## Oryza sativa P0681F05.133 – 1-acyl-sn-glycerol-3-phosphate acyltransferase [A3BKL1]

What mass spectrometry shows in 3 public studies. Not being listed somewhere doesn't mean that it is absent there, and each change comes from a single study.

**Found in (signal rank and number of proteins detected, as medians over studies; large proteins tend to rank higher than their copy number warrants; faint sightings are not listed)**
seed | rank 1500 of 6000 (1 study)
leaf | rank 2600 of 7700 (2 studies, 2200 to 3000)

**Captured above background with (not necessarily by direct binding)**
pull-down from GPX1-overexpressing line vs wild type — pull-downs from native extracts of 2-week-old rice seedlings — 3.1-fold (n=3)

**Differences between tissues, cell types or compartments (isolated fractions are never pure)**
seed vs leaf — Oryza sativa — 1.6-fold higher (n=3)